azoR FMN-dependent NADH:quinone oxidoreductase, Escherichia coli

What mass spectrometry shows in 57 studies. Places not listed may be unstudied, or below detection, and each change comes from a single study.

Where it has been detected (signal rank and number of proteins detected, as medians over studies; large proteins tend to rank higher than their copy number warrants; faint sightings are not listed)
- cultured cells — rank 750 of 1800 (49 studies, middle half 580 to 1000)
- cultured cells (Escherichia coli with Escherichia virus T7) — rank 1100 of 2700 (1 study)
- biofilm — rank 1000 of 2100 (2 studies, 860 to 1200)
- cultured cells (Escherichia coli with Escherichia phage hildybeyeler) — rank 1100 of 2400 (1 study)
- cultured cells (Escherichia coli with Piromyces finnis) — rank 1000 of 1600 (1 study)
- biofilm (Proteus mirabilis with Escherichia coli with Enterococcus faecalis) — rank 2200 of 5700 (1 study)
- biofilm (Proteus mirabilis with Escherichia coli) — rank 2200 of 5300 (1 study)

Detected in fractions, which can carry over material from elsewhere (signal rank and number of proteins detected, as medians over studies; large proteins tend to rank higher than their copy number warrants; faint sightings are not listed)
- cultured cells, insoluble fraction — rank 400 of 2200 (1 study)
- cultured cells, soluble fraction — rank 460 of 2100 (1 study)

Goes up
- hfq deletion vs wild type — Escherichia coli K-12 MG1655 cells grown in Gutnick minimal medium and nitrogen-starved for 24 h — 1.4-fold (n=3)
- evolved K4Me2 vs K4e parental strain, during mevalonate production — engineered formatotrophic Escherichia coli K4 strains carrying the mevalonate pathway plasmid — 2.6-fold (n=4)

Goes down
- periplasmic hGH production (DsbA signal peptide) vs empty vector — Escherichia coli W3110 Δrha cells carrying a rhamnose-inducible expression vector, grown in LB — quantified only in empty vector (n=3)
- periplasmic hGH production (Hbp signal peptide) vs empty vector — Escherichia coli W3110 Δrha cells carrying a rhamnose-inducible expression vector, grown in LB — quantified only in empty vector (n=3)
- periplasmic hGH production (OmpA signal peptide) vs empty vector — Escherichia coli W3110 Δrha cells carrying a rhamnose-inducible expression vector, grown in LB — 2.2-fold (n=3)
- fur deletion vs wild type, anaerobic growth — uropathogenic Escherichia coli CFT073 cells grown in MOPS glucose minimal medium — 2.1-fold (n=3)
- 90 min outgrowth vs stationary phase (0 min) — Escherichia coli K-12 cells growing in LB — 26-fold (n=2)
- exponential phase vs lag phase — OOPS interphase (protein-RNA adducts) from UV-cross-linked Escherichia coli K-12 DH5α cells grown in M9LB medium — 1.5-fold (n=3)
- sdsR deletion vs wild type — Escherichia coli K-12 MG1655 cells grown in Gutnick minimal medium and nitrogen-starved for 24 h — 2.2-fold (n=3)
- reduced CM-AMP1 (sub-lethal) vs untreated — Escherichia coli K-12 cultures — 1.5-fold (n=5)
- nitroxoline-resistant mutant M10 vs wild type — Escherichia coli ATCC 25922 grown to early stationary phase in Mueller-Hinton broth — 2.1-fold (n=4)
- tusA deletion vs wild type — Escherichia coli BW25113 cells grown anaerobically in LB with nitrate — 2.1-fold (n=3)
- mnmA deletion vs wild type — Escherichia coli BW25113 cells grown anaerobically in LB with nitrate — 1.6-fold (n=3)
- glucose plus casamino acids vs glucose only, wild type — Escherichia coli BW25113 cells grown in M9 minimal medium — 2.2-fold (n=3)
- glucose plus casamino acids vs glucose only, argR deletion — Escherichia coli BW25113 cells grown in M9 minimal medium — 1.8-fold (n=3)
- glucose plus casamino acids vs glucose only, strain LY177 — Escherichia coli cells grown in M9 minimal medium — 2.1-fold (n=3)